## CXCR4 C-X-C chemokine receptor type 4, Homo sapiens [P61073]

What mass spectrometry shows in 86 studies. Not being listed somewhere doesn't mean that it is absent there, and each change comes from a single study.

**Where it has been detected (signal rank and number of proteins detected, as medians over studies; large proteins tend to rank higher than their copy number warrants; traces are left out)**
induced regulatory T cells | rank 960 of 3500 (1 study)
COR-L24 cells | rank 2000 of 8500 (1 study)
Merkel cell carcinoma xenograft tumor (Homo sapiens with Mus musculus) | rank 2600 of 11000 (1 study)
CD4+ CAR-T cells | rank 1900 of 5100 (1 study)
SupT1 cells | rank 1300 of 2300 (1 study)
platelets | rank 1600 of 3600 (2 studies, 1400 to 1900)
endothelial cells | rank 2000 of 4300 (1 study)
adrenal gland | rank 2400 of 6300 (1 study)
differentiated neural progenitor cells | rank 2500 of 5900 (1 study)
KARPAS-45 cells | rank 1900 of 3400 (1 study)
Ramos cells | rank 2800 of 6600 (3 studies, 2500 to 4000)
activated CD4+ T cells | rank 2100 of 3400 (1 study)
Ewing sarcoma cells | rank 3100 of 7300 (1 study)
memory T cells | rank 2900 of 5500 (1 study)
hESC-derived organoids | rank 3300 of 7200 (1 study)
HPB-ALL cells | rank 2300 of 3200 (1 study)
CD8+ CAR-T cells | rank 3200 of 6400 (1 study)
CD4+ T cells | rank 3700 of 7700 (1 study)
T cells | rank 3200 of 5100 (1 study)
MOLT-4 cells | rank 3500 of 6100 (1 study)
monocyte-derived macrophages | rank 3000 of 4300 (1 study)
U-937 cells | rank 3300 of 5100 (2 studies, 2500 to 4000)
Jurkat cells | rank 3800 of 6500 (7 studies, 2200 to 5000)
OCI-AML3 cells | rank 3500 of 5200 (2 studies, 2900 to 4100)
NCI-H660 cells | rank 4700 of 9500 (1 study)
naive T cells | rank 3600 of 5400 (1 study)
JeKo-1 cells | rank 3700 of 5500 (1 study)
LM3 cells | rank 3600 of 5300 (1 study)
peripheral blood mononuclear cells | rank 4100 of 6600 (1 study)
MAST109 cells | rank 5100 of 8700 (1 study)
NALM-6 cells | rank 4900 of 8100 (1 study)
iPSC-derived neural cells | rank 5100 of 8300 (1 study)
KYSE-270 cells | rank 5200 of 8300 (1 study)
blood outgrowth endothelial cells | rank 5300 of 8300 (1 study)
cardiac endothelial cells | rank 5400 of 8400 (1 study)
Mast97 cells | rank 5500 of 8700 (1 study)
lymphoma cell lines | rank 6300 of 9100 (1 study)

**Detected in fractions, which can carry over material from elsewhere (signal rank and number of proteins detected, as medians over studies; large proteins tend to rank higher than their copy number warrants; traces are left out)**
REH cells, cell surface | rank 76 of 2300 (1 study)
B-ALL cell lines, cell surface | rank 50 of 750 (1 study)
SUP-B15 cells, cell surface | rank 93 of 2300 (1 study)
SupT1 cells, virions (Homo sapiens with Human immunodeficiency virus 1) | rank 39 of 370 (1 study)
BV-173 cells, cell surface | rank 100 of 2500 (1 study)
SEM cells, cell surface | rank 110 of 2400 (1 study)
BEL-1 cells, cell surface | rank 120 of 2300 (1 study)
regulatory T cells, extracellular vesicles | rank 74 of 840 (1 study)
KOPN-8 cells, cell surface | rank 160 of 2100 (1 study)
RS4;11 cells, cell surface | rank 180 of 2600 (1 study)
TOM-1 cells, cell surface | rank 240 of 2300 (1 study)
CD4+ T cells, extracellular vesicles | rank 170 of 1000 (1 study)
myeloma cell lines, cell surface | rank 160 of 850 (1 study)
B cells, cell surface | rank 110 of 380 (1 study)
CD8+ T cells, extracellular vesicles | rank 140 of 580 (1 study)
PANC-1 cells, cell surface | rank 230 of 1400 (1 study)
L363 cells, cell surface | rank 390 of 3000 (1 study)
neuroblastoma xenograft, plasma membrane | rank 520 of 4200 (1 study)
AMO-1 cells, cell surface | rank 430 of 2600 (1 study)
Jurkat cells, extracellular vesicles | rank 570 of 4100 (2 studies, 320 to 810)
EBV B lymphoblastoid cells, cell surface | rank 480 of 2700 (1 study)
RPMI 8226 cells, cell surface | rank 760 of 3400 (1 study)
apoptotic bodies, extracellular vesicles | rank 640 of 2200 (1 study)

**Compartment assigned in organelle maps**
plasma membrane | iNeurons

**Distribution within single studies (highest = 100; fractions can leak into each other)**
REH cells cell surface 100, SEM cells cell surface 65, SUP-B15 cells cell surface 63, BEL-1 cells cell surface 42, down to EBV B lymphoblastoid cells cell surface 8
HPB-ALL cells 100, COG-LL-317 cells 98, COG-LL-332h cells 86, COG-LL-402h cells 78, down to CCRF-SB cells 13
COR-L24 cells 100, KYSE-270 cells 12
Jurkat cells 100
U266 cells extracellular vesicles 100, H929 cells extracellular vesicles 85, MM.1S cells extracellular vesicles 1

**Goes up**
14 days of differentiation (PBS) vs undifferentiated, in human neural stem cells differentiated in culture for 14 days vs human neural stem cells in culture: 2.1-fold (n=3)
5 µM FRB44 vs untreated, in patient-derived GNS166 glioma stem cells cultured as adherent neural stem cell cultures: 1.7-fold (n=4)
abasic-modified miR-34a vs negative control siRNA, in human HEK293T cells: 1.5-fold (n=5)
1 mM FAC vs untreated, in human Huh7 hepatoma cells: 2.6-fold (n=4)
10 mM FAC vs untreated, in human Huh7 hepatoma cells: 3.5-fold (n=4)
1 mM FAC with copper vs untreated, in human Huh7 hepatoma cells: 3.5-fold (n=4)
10 mM FAC with copper vs untreated, in human Huh7 hepatoma cells: 3-fold (n=4)
day 7 of neuronal induction vs undifferentiated iPSCs, in human iPSC-derived cells carrying doxycycline-inducible NGN2, cultured feeder-free: quantified only in Day 7 neurons (n=3)
day 14 of neuronal induction vs undifferentiated iPSCs, in human iPSC-derived cells carrying doxycycline-inducible NGN2, cultured feeder-free: quantified only in Day 14 neurons (n=3)
TNFα and IL-1β stimulation (14 days) vs unstimulated, in small extracellular vesicles from the supernatant of human iPSC-derived astrocytes: 2.1-fold (n=5)
day 15 of differentiation vs day 0, wild type, in human LUHMES cells differentiated towards neurons in culture: quantified only in WT day 15 (n=3)
large cell neuroendocrine carcinoma vs adenocarcinoma, in early-stage non-small cell lung cancer tumours: 1.8-fold (n=10)
long-term estrogen-deprived (LTED) vs parental, both serum-starved and unstimulated, in human MCF7 breast cancer cells: quantified only in LTED 0 min (n=3)
long-term estrogen-deprived (LTED) cells in their own estrogen-free medium vs parental cells in normal medium, in human MCF7 breast cancer cells: quantified only in LTED (n=3)
long-term estrogen deprivation vs parental regular medium, in human MCF7 breast cancer cells: 12-fold (n=3)
wild-type CXCR4 overexpression vs control, in human MDA-MB-231 breast cancer cells: 2.9-fold (n=3)
100 nM crenolanib vs DMSO control, in extracellular vesicles secreted by human MOLM-14 acute myeloid leukemia cells: 2.1-fold (n=3)
10 nM crenolanib plus 50 nM HPI-1 vs DMSO control, in extracellular vesicles secreted by human MOLM-14 acute myeloid leukemia cells: 1.7-fold (n=3)
ONECUT2 induction with doxycycline vs uninduced, in human NCI-H510 small cell lung cancer cells with doxycycline-inducible ONECUT2: quantified only in ONECUT2 induced (n=4)
DOT1L inhibitor vs DMSO, in human OCI-Ly8 diffuse large B cell lymphoma cells: 1.6-fold (n=4)
DOT1L inhibitor plus EZH2 inhibitor vs DMSO, in human OCI-Ly8 diffuse large B cell lymphoma cells: 1.9-fold (n=4)
JNJ-64619178 plus indisulam (96 h) vs DMSO, in human PSN1 pancreatic cancer cells: 1.5-fold (n=8)
VZV infection (48 h) vs uninfected, in human SK-N-BE2 neuroblastoma cells: 1.9-fold (n=12)
U266 EVs vs MM.1s EVs, in extracellular vesicles from human U266 multiple myeloma cells vs extracellular vesicles from human MM.1s multiple myeloma cells: 78-fold (n=3)

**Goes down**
EBV infection (2 days) vs uninfected, in primary B cells isolated from human peripheral blood and cultured: 3.7-fold (n=3)
EBV infection (4 days) vs uninfected, in primary B cells isolated from human peripheral blood and cultured: 12-fold (n=3)
EBV infection (7 days) vs uninfected, in primary B cells isolated from human peripheral blood and cultured: 21-fold (n=3)
EBV infection (14 days) vs uninfected, in primary B cells isolated from human peripheral blood and cultured: 27-fold (n=3)
EBV infection (28 days) vs uninfected, in primary B cells isolated from human peripheral blood and cultured: 28-fold (n=3)
rosiglitazone vs solvent control, in adipocytes differentiated in culture from stromal vascular fraction cells of human subcutaneous adipose tissue: quantified only in solvent (n=7)
AAV5 triple transfection (72 h) vs mock transfection, in human FreeStyle 293-F (HEK293) suspension cells: 2.8-fold (n=3)
COX6B1 knockout vs wild type, in human HEK293 cells: quantified only in Wild type (n=3)
ATP5F1B knockout vs wild type, in human HEK293 cells: 2.1-fold (n=3)
venetoclax-azacitidine resistant subline vs parental, in human HL-60 acute myeloid leukemia cells: 3.5-fold (n=4)
1000 nM PTN vs untreated, in human iPSC-derived microglia-like cells: 2.1-fold (n=4)
activation for 6 h vs unstimulated, in human Jurkat T cells: 1.5-fold (n=3)
stimulation (anti-CD3/CD28, IL-12, IL-18, 18 h) vs IL-2 only, in IL-2 expanded human MAIT cells isolated from blood and cultured: 3-fold (n=4)
doxycycline-induced EWSR1-FLI1 knockdown vs untreated, in human TC-32 Ewing sarcoma cells with doxycycline-inducible EWSR1-FLI1 shRNA: 3-fold (n=3)
DON plus prostratin vs untreated, in human U937 promonocytic cells: 1.5-fold (n=3)
laminar shear stress vs static, in human umbilical vein endothelial cells (HUVEC) cultured under flow or static conditions: 3.7-fold (n=4)
TA shRNA knockdown vs no knockdown, both with doxycycline for 9 days, in human WaGa Merkel cell carcinoma cells: quantified only in control (n=3)

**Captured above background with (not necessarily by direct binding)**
SLC6A8 wild-type pull-down vs GFP alone, in Strep-Tactin pull-downs from human HEK293 Jump-In cells expressing Strep-HA tagged bait: quantified only in SLC6A8 WT (n=2)
HA-CXCR4 pull-down vs empty-vector control, in anti-HA immunoprecipitates from human HEK-293 cells: quantified only in HA-CXCR4 (n=2)
biotinylated glycoproteins vs non-biotinylated background, TECPR2 mutant cells, in cell surface of human 293T cells: 260-fold (n=4)
SFB-FAM134B pull-down vs SFB-empty pull-down, both with non-targeting siRNA, in pull-downs of SFB-tagged proteins from human HEK293T cells: quantified only in FAM134B NT (n=3)
mEGFP-SEC22B pull-down vs mEGFP alone pull-down, in GFP-Trap pull-downs from lentivirally transduced human HUVECs: quantified only in SEC22B-GFP (n=3)
galectin-9 IP vs isotype IgG IP, in anti-galectin-9 immunoprecipitates from human monocyte-derived dendritic cells vs anti-IgG isotype control immunoprecipitates from human monocyte-derived dendritic cells: quantified only in Gal9 IP (n=3)
HA-CXCR4 anti-HA pull-down vs wild-type cells without HA tag, in anti-HA pull-downs from human SUDHL4 B-cell lymphoma cells: quantified only in HA-CXCR4 untreated (n=3)
Cav-1 pull-down vs IgG isotype control pull-down, in anti-Cav-1 pull-downs from human XG-21 myeloma cells vs anti-IgG isotype control pull-downs from human XG-21 myeloma cells: quantified only in Cav-1 IP (n=5)

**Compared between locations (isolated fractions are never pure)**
membrane/organelle fraction vs cytosol, resting cells, in Homo sapiens CD4+ T cells: 3-fold higher (n=3)
30,000 g pellet vs 10,000 g pellet, in extracellular vesicles from conditioned medium of human Jurkat cells: 3.2-fold higher (n=3)
100,000 g pellet vs 10,000 g pellet, in extracellular vesicles from conditioned medium of human Jurkat cells: 4.3-fold higher (n=3)
RS4;11 B-ALL cells vs EBV B lymphoblastoid cells, in Homo sapiens cell surface: 2.1-fold higher (n=3)

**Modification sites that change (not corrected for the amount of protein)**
S319 phosphorylation (P61073): 30 min anti-IgM stimulation vs unstimulated, both with DMSO solvent, in human BL-2 Burkitt lymphoma cells: 1.8-fold higher (n=2)
S319 phosphorylation (P61073): activation for 15 min vs unstimulated, in human Jurkat T cells: 3.5-fold higher (n=3)
S324 and/or S325 phosphorylation (P61073): insulin (10 nM, 15 min) vs unstimulated, in human SH-SY5Y neuroblastoma cells, serum-starved for 4 h: 2.4-fold lower (n=5)
S325 phosphorylation (P61073): 30 min anti-IgM stimulation vs unstimulated, both with DMSO solvent, in human BL-2 Burkitt lymphoma cells: 2.3-fold higher (n=2)